Title: dfp (Coenzyme A biosynthesis bifunctional protein CoaBC), Cupriavidus metallidurans

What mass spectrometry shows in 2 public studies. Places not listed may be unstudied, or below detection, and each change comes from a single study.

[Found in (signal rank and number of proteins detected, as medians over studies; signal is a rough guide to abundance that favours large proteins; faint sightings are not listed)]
  cultured cells  rank 570 of 1900 (2 studies, 550 to 600)

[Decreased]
  Cupriavidus metallidurans CH34 cells in mineral water; copper ions (2 days) vs untreated: 2.8× (n=3)
  Cupriavidus metallidurans CH34 cells in mineral water; copper ions (3 days) vs untreated: 2.1× (n=3)